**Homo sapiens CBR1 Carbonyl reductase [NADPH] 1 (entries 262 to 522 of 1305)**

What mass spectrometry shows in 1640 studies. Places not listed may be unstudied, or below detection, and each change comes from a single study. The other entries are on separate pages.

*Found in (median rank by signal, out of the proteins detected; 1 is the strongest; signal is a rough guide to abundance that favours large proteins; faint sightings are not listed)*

- A431/CCKBR cells [rank 360 of 3500 (1 study)]
- HEK293 cells [rank 440 of 5500 (52 studies, middle half 340 to 590)]
- EA.hy926 cells [rank 530 of 7900 (2 studies, 430 to 630)]
- seminal plasma [rank 170 of 780 (1 study)]
- COR-L24 cells [rank 550 of 8500 (1 study)]
- NCI-H838 cells [rank 340 of 3100 (1 study)]
- pancreatic tumor epithelium [rank 340 of 3200 (1 study)]
- BT-20 cells [rank 470 of 6000 (2 studies, 150 to 790)]
- SK-MEL-28 cells [rank 500 of 7000 (2 studies, 360 to 650)]
- stem cell-derived islets [rank 410 of 4700 (1 study)]
- HFE cells [rank 250 of 1700 (1 study)]
- colon organoids [rank 350 of 3300 (3 studies, 320 to 550)]
- bronchial epithelial cells (Homo sapiens with Severe acute respiratory syndrome-related coronavirus) [rank 450 of 5400 (1 study)]
- differentiated neural progenitor cells [rank 470 of 5900 (1 study)]
- MDA-MB-436 cells [rank 250 of 1600 (1 study)]
- Hs 766T cells [rank 300 of 2400 (2 studies, 240 to 360)]
- sural nerve [rank 190 of 920 (1 study)]
- KCNR cells [rank 570 of 8700 (1 study)]
- ovary [rank 370 of 3600 (2 studies, 290 to 450)]
- HCA2 fibroblasts [rank 270 of 2000 (1 study)]
- cholangiocytes [rank 540 of 7500 (1 study)]
- induced regulatory T cells [rank 370 of 3500 (1 study)]
- craniopharyngioma [rank 370 of 3600 (1 study)]
- alveolar type 2 epithelial cells [rank 320 of 2600 (1 study)]
- KM12C cells [rank 520 of 6800 (1 study)]
- induced pluripotent stem cells [rank 540 of 7200 (19 studies, middle half 410 to 640)]
- IMR-90 cells [rank 550 of 7500 (1 study)]
- RPTEC/TERT1 cells [rank 370 of 3300 (2 studies, 320 to 420)]
- ARPE-19 cells [rank 520 of 6600 (2 studies, 440 to 610)]
- gingival crevicular fluid [rank 190 of 880 (1 study)]
- retinal pigment epithelium [rank 540 of 7100 (1 study)]
- LP-1 cells [rank 580 of 8100 (1 study)]
- AC16 cells [rank 520 of 6500 (2 studies, 430 to 610)]
- SUIT-2 cells [rank 310 of 2300 (2 studies, 260 to 370)]
- BJ fibroblasts [rank 320 of 2500 (1 study)]
- PL45 cells [rank 320 of 2500 (1 study)]
- MRC-5 cells [rank 390 of 3500 (3 studies, 370 to 530)]
- epiretinal membrane [rank 220 of 1200 (1 study)]
- urothelial tumor cells [rank 400 of 3700 (1 study)]
- MOLM-13 cells [rank 500 of 5800 (3 studies, 240 to 610)]
- glomeruli [rank 230 of 1200 (4 studies, 210 to 310)]
- fibroblasts (Homo sapiens with Murine respirovirus) [rank 570 of 7300 (1 study)]
- DKFZ-BT40 cells [rank 500 of 5600 (1 study)]
- pleura [rank 500 of 5500 (1 study)]
- UPMD2 cells [rank 380 of 3200 (1 study)]
- A375 cells [rank 500 of 5600 (14 studies, middle half 450 to 650)]
- HEK293T cells [rank 460 of 4700 (50 studies, middle half 340 to 620)]
- OCI-AML5 cells [rank 520 of 5900 (1 study)]
- kidney perfusate [rank 120 of 310 (1 study)]
- intrahepatic cholangiocarcinoma cell lines [rank 350 of 2700 (1 study)]
- MKN cells [rank 320 of 2200 (1 study)]
- A1847 cells [rank 450 of 4400 (1 study)]
- SET-2 cells [rank 520 of 5900 (1 study)]
- A375R cells [rank 510 of 5600 (1 study)]
- Calu-3 cells (Homo sapiens with Severe acute respiratory syndrome coronavirus 2) [rank 590 of 7400 (4 studies, 360 to 810)]
- esophagus [rank 360 of 2800 (6 studies, 260 to 840)]
- Hs 578T cells [rank 510 of 5600 (2 studies, 370 to 650)]
- T47D cells [rank 450 of 4300 (8 studies, middle half 400 to 550)]
- glioblastoma stem cells [rank 400 of 3400 (1 study)]
- alveoli [rank 260 of 1400 (1 study)]
- articular cartilage [rank 430 of 3800 (2 studies, 130 to 720)]
- H9 embryonic stem cells [rank 460 of 4600 (1 study)]
- thyroid [rank 300 of 1900 (3 studies, 260 to 330)]
- retina [rank 440 of 4100 (2 studies, 360 to 530)]
- CFPAC-1 cells [rank 320 of 2200 (2 studies, 310 to 340)]
- SK-N-BE(2) cells [rank 560 of 6600 (2 studies, 300 to 820)]
- bronchial epithelial cells [rank 420 of 3700 (3 studies, 370 to 940)]
- RPE1 cells [rank 390 of 3000 (5 studies, 280 to 590)]
- pancreatic tumor stroma [rank 310 of 1900 (1 study)]
- MelJuSo cells [rank 500 of 5000 (2 studies, 240 to 770)]
- nasal secretions [rank 260 of 1400 (1 study)]
- bronchial epithelial cells (Homo sapiens with Severe acute respiratory syndrome coronavirus 2) [rank 520 of 5400 (1 study)]
- liver microtissues [rank 260 of 1300 (1 study)]
- epithelium overlying fibroblastic foci [rank 360 of 2500 (1 study)]
- iPSC-derived retinal pigment epithelium [rank 620 of 7600 (1 study)]
- NCI-H1568 cells [rank 610 of 7200 (1 study)]
- T-REx-293 cells [rank 610 of 7100 (2 studies, 280 to 940)]
- Flp-In T-REx 293 cells [rank 660 of 8300 (1 study)]
- DKFZ-BT66 cells [rank 550 of 5700 (1 study)]
- epithelial cells [rank 390 of 2900 (1 study)]
- NIH:OVCAR-3 cells [rank 510 of 4900 (1 study)]
- SK-N-SH cells (Homo sapiens with Severe acute respiratory syndrome coronavirus 2) [rank 500 of 4600 (1 study)]
- SiHa cells [rank 280 of 1400 (1 study)]
- spleen [rank 420 of 3200 (1 study)]
- cervical squamous cell carcinoma cells [rank 580 of 6300 (1 study)]
- mammary gland [rank 220 of 950 (1 study)]
- peripheral blood mononuclear cells [rank 560 of 5900 (5 studies, 440 to 1000)]
- stratum corneum [rank 440 of 3500 (1 study)]
- Hs68 cells [rank 250 of 1200 (1 study)]
- epidermal keratinocytes [rank 380 of 2600 (2 studies, 50 to 700)]
- H1944 cells [rank 380 of 2700 (1 study)]
- HEL cells [rank 550 of 5500 (1 study)]
- OVCAR-3 cells [rank 640 of 7300 (3 studies, 480 to 1100)]
- Expi293F cells [rank 440 of 3400 (1 study)]
- bronchoalveolar lavage fluid [rank 320 of 1800 (5 studies, 220 to 620)]
- HMy2.C1R cells [rank 660 of 7700 (1 study)]
- left atrium [rank 550 of 5300 (1 study)]
- semen [rank 270 of 1300 (2 studies, 260 to 280)]
- 143B cells [rank 510 of 4500 (1 study)]
- colorectal tumor [rank 480 of 4000 (5 studies, 340 to 650)]
- MM.1S cells [rank 570 of 5600 (8 studies, middle half 510 to 760)]
- myoblasts (Homo sapiens with Zika virus) [rank 440 of 3300 (1 study)]
- DAOY cells [rank 590 of 5900 (2 studies, 290 to 880)]
- 22Rv1 cells [rank 540 of 5100 (9 studies, middle half 370 to 790)]
- pheochromocytoma cells [rank 460 of 3600 (1 study)]
- H292 cells [rank 310 of 1700 (1 study)]
- urothelial tumoroids [rank 480 of 3800 (1 study)]
- ECRF24 cells [rank 440 of 3300 (1 study)]
- LS174T cells [rank 530 of 4700 (2 studies, 420 to 640)]
- carotid atherosclerotic plaque [rank 420 of 3000 (2 studies, 200 to 650)]
- VL-17A cells [rank 600 of 6100 (1 study)]
- hESC-derived organoids [rank 650 of 7200 (1 study)]
- RCC4 cells [rank 620 of 6300 (1 study)]
- CHLA-266 cells [rank 410 of 2700 (1 study)]
- breast lobules [rank 230 of 900 (1 study)]
- appendix [rank 350 of 2000 (1 study)]
- bone marrow stromal cells [rank 410 of 2800 (2 studies, 360 to 470)]
- right atrium [rank 560 of 5200 (2 studies, 530 to 600)]
- HFF-1 cells [rank 530 of 4700 (4 studies, 490 to 610)]
- SK-MEL-239 cells [rank 540 of 4700 (1 study)]
- LNCaP-abl cells [rank 340 of 1900 (1 study)]
- thrombus [rank 330 of 1800 (2 studies, 170 to 490)]
- pancreas [rank 470 of 3600 (6 studies, 200 to 690)]
- lung tumor [rank 540 of 4700 (5 studies, 230 to 1000)]
- OCI-AML3 cells [rank 520 of 4300 (3 studies, 400 to 750)]
- A549 cells (Homo sapiens with Human adenovirus C serotype 5) [rank 590 of 5600 (1 study)]
- monocyte-derived macrophages [rank 490 of 3900 (10 studies, middle half 340 to 790)]
- gastric cancer cell lines [rank 690 of 7500 (1 study)]
- cervix [rank 170 of 460 (1 study)]
- MEG-01 cells [rank 680 of 7300 (2 studies, 470 to 900)]
- skeletal muscle myotubes [rank 470 of 3400 (2 studies, 260 to 670)]
- HFF-1 cells (Homo sapiens with Human betaherpesvirus 5) [rank 570 of 5100 (1 study)]
- olfactory mucosa [rank 460 of 3300 (1 study)]
- liver endothelial cells [rank 740 of 8400 (1 study)]
- testis [rank 500 of 3900 (2 studies, 360 to 640)]
- BT12 cells [rank 390 of 2400 (1 study)]
- NCI-H660 cells [rank 790 of 9500 (1 study)]
- AML blasts [rank 620 of 5800 (2 studies, 380 to 850)]
- CD8+ T cell clones [rank 440 of 2800 (1 study)]
- MAST109 cells [rank 760 of 8700 (1 study)]
- gastric tumor stroma [rank 320 of 1500 (1 study)]
- PC-3 and PC-3M cells [rank 420 of 2600 (1 study)]
- hTERT-BJ-5ta fibroblasts [rank 400 of 2300 (1 study)]
- placenta barrier model [rank 690 of 7000 (1 study)]
- red blood cells [rank 180 of 490 (7 studies, 130 to 250)]
- WI-38 cells [rank 410 of 2500 (1 study)]
- brain microvascular endothelial cells [rank 580 of 4900 (5 studies, 400 to 730)]
- H1299 cells [rank 710 of 7300 (3 studies, 470 to 1900)]
- pancreatic neuroendocrine neoplasm [rank 690 of 7000 (1 study)]
- HEL92.1.7 cells [rank 630 of 5800 (1 study)]
- Mast97 cells [rank 780 of 8700 (1 study)]
- hCMEC/D3 cells [rank 620 of 5500 (2 studies, 600 to 640)]
- lung [rank 480 of 3200 (10 studies, middle half 310 to 700)]
- bone marrow stromal stem cells [rank 510 of 3700 (1 study)]
- JSQ-3 cells [rank 480 of 3300 (1 study)]
- myospheres [rank 420 of 2500 (1 study)]
- EBC-1 cells [rank 600 of 5000 (2 studies, 520 to 670)]
- BE(2)-C cells [rank 620 of 5400 (2 studies, 520 to 730)]
- SCC61 cells [rank 490 of 3300 (1 study)]
- pancreatic stellate cells [rank 440 of 2600 (2 studies, 420 to 460)]
- PeTa cells [rank 520 of 3700 (1 study)]
- cultured adipocytes [rank 660 of 6000 (1 study)]
- placenta [rank 340 of 1600 (3 studies, 300 to 540)]
- teratoma [rank 500 of 3400 (1 study)]
- breast tumor [rank 490 of 3200 (9 studies, middle half 420 to 640)]
- HCT-15 cells [rank 630 of 5400 (1 study)]
- SGBS preadipocytes [rank 440 of 2600 (1 study)]
- exocrine pancreas [rank 660 of 5800 (2 studies, 340 to 970)]
- granulosa cells [rank 550 of 4000 (4 studies, 520 to 740)]
- monocyte-derived mature dendritic cells [rank 540 of 3900 (1 study)]
- KURAMOCHI cells [rank 620 of 5100 (1 study)]
- SK-N-BE(2)-C cells [rank 600 of 4700 (1 study)]
- HFFF-TERT fibroblasts (Homo sapiens with Human betaherpesvirus 5) [rank 730 of 7000 (2 studies, 480 to 970)]
- SH-SY5Y cells [rank 730 of 7100 (15 studies, middle half 580 to 860)]
- bone marrow mesenchymal progenitor cells [rank 510 of 3500 (1 study)]
- SW480 and SW620 cells [rank 530 of 3700 (1 study)]
- GP2d cells [rank 690 of 6200 (1 study)]
- giant cell tumor of bone cells [rank 730 of 7000 (1 study)]
- LNCaP cells [rank 620 of 5000 (8 studies, middle half 530 to 770)]
- tumor [rank 690 of 6200 (1 study)]
- GSC456 glioblastoma stem cells [rank 730 of 7000 (1 study)]
- type 1 skeletal muscle fibers [rank 380 of 1900 (1 study)]
- lung endothelial cells [rank 810 of 8500 (1 study)]
- circulating osteoprogenitor cells [rank 470 of 2900 (1 study)]
- MCF10A cells [rank 520 of 3400 (11 studies, middle half 400 to 650)]
- kidney endothelial cells [rank 810 of 8500 (1 study)]
- triple-negative breast cancer cells [rank 420 of 2300 (1 study)]
- HMEC-1 cells [rank 510 of 3300 (1 study)]
- SD-1 cells [rank 670 of 5700 (1 study)]
- WPMY-1 cells [rank 490 of 3100 (1 study)]
- CD3+ T cells [rank 490 of 3100 (1 study)]
- LM3 cells [rank 640 of 5300 (1 study)]
- MCF-7 cells [rank 580 of 4200 (37 studies, middle half 420 to 930)]
- MNT-1 cells [rank 680 of 5800 (2 studies, 360 to 980)]
- bladder cancer cell lines [rank 620 of 4900 (1 study)]
- choroid plexus organoids [rank 710 of 6300 (1 study)]
- conventional CD4+ T cells [rank 490 of 3000 (1 study)]
- MDA-MB-231 cells [rank 570 of 4100 (40 studies, middle half 460 to 1000)]
- Caco-2 cells (Homo sapiens with Severe acute respiratory syndrome coronavirus 2) [rank 640 of 5100 (4 studies, 450 to 950)]
- NB1 cells [rank 820 of 8300 (2 studies, 630 to 1000)]
- sweat [rank 270 of 920 (2 studies, 270 to 280)]
- RPMI-8226 cells [rank 630 of 4900 (3 studies, 620 to 650)]
- EOL-1 cells [rank 690 of 5900 (1 study)]
- mammary epithelial and breast cancer cell lines [rank 590 of 4300 (1 study)]
- visceral adipose tissue [rank 430 of 2300 (3 studies, 270 to 490)]
- type 2 skeletal muscle fibers [rank 390 of 1900 (1 study)]
- Ewing sarcoma cells [rank 780 of 7300 (1 study)]
- sonicate fluid [rank 390 of 1900 (2 studies, 360 to 420)]
- iPSC-derived midbrain dopaminergic neurons [rank 750 of 6800 (2 studies, 530 to 970)]
- SCC-25 cells [rank 520 of 3300 (1 study)]
- coronary artery [rank 270 of 880 (1 study)]
- HK-2 cells (Homo sapiens with Severe acute respiratory syndrome coronavirus 2) [rank 600 of 4300 (1 study)]
- OE33 cells [rank 620 of 4600 (2 studies, 460 to 770)]
- fibroblasts [rank 690 of 5700 (6 studies, 290 to 1200)]
- cortical organoids [rank 640 of 4900 (4 studies, 470 to 1400)]
- HT-29 cells [rank 760 of 6800 (5 studies, 580 to 1700)]
- HepAD38 cells [rank 610 of 4400 (1 study)]
- VCaP cells [rank 730 of 6300 (2 studies, 730 to 740)]
- intervertebral disc (Homo sapiens with Mycobacterium tuberculosis) [rank 340 of 1400 (1 study)]
- SCaBER cells [rank 680 of 5400 (1 study)]
- surgical drain fluid [rank 380 of 1700 (1 study)]
- 786-O cells [rank 380 of 1600 (3 studies, 360 to 1000)]
- 293T cells (Homo sapiens with Severe acute respiratory syndrome coronavirus 2) [rank 810 of 7600 (1 study)]
- SQ20B cells [rank 530 of 3200 (1 study)]
- astrocytes [rank 590 of 4000 (3 studies, 270 to 1500)]
- CD4+ T cells [rank 680 of 5200 (4 studies, 420 to 2400)]
- hepatic stellate cells [rank 760 of 6400 (1 study)]
- glioma stem cells [rank 790 of 7000 (3 studies, 570 to 1000)]
- cerebral organoids [rank 690 of 5400 (7 studies, 210 to 1500)]
- ACHN cells [rank 550 of 3400 (1 study)]
- meningioma [rank 310 of 1100 (3 studies, 280 to 350)]
- ascending colon [rank 450 of 2300 (1 study)]
- colorectal adenoma [rank 690 of 5200 (2 studies, 430 to 950)]
- blood [rank 290 of 950 (3 studies, 180 to 370)]
- CD8+ T cells [rank 460 of 2400 (4 studies, 350 to 730)]
- H226 cells [rank 540 of 3100 (1 study)]
- IGROV1 cells [rank 690 of 5200 (1 study)]
- HK-2 cells [rank 650 of 4600 (2 studies, 530 to 780)]
- HCC38 cells [rank 300 of 960 (1 study)]
- uterine fluid [rank 480 of 2400 (1 study)]
- metastatic pancreatic ductal adenocarcinoma tumor [rank 810 of 7000 (1 study)]
- osteosarcoma cells [rank 820 of 7100 (1 study)]
- A673 cells [rank 750 of 5900 (2 studies, 520 to 980)]
- breast [rank 460 of 2300 (6 studies, 340 to 510)]
- platelets [rank 540 of 3100 (7 studies, 100 to 1500)]
- subcutaneous adipose tissue [rank 540 of 3100 (4 studies, 360 to 860)]
- bile duct [rank 510 of 2800 (2 studies, 270 to 750)]
- HFF-1 cells (Homo sapiens with Monkeypox virus) [rank 540 of 3000 (1 study)]
- nasal mucosa [rank 480 of 2400 (2 studies, 190 to 770)]
- metastatic tumor [rank 450 of 2100 (1 study)]
- fibroblastic foci [rank 440 of 2000 (2 studies, 350 to 520)]
- HaCaT cells [rank 470 of 2300 (10 studies, middle half 420 to 570)]
- T cells [rank 610 of 3900 (6 studies, 260 to 1300)]
- adipose tissue mast cells [rank 540 of 3000 (1 study)]
- HFFF2 cells (Homo sapiens with Human betaherpesvirus 5) [rank 810 of 6800 (1 study)]
- Caco-2 cells [rank 660 of 4500 (7 studies, 64 to 930)]
- cardiac endothelial cells [rank 900 of 8400 (1 study)]
- SK-BR-3 cells [rank 740 of 5600 (3 studies, 240 to 770)]
- monocyte-derived mature dendritic cells (Homo sapiens with Human alphaherpesvirus 2) [rank 620 of 3900 (1 study)]
- brain organoids (Homo sapiens with Oropouche virus) [rank 720 of 5200 (1 study)]
- sperm [rank 500 of 2600 (9 studies, middle half 260 to 670)]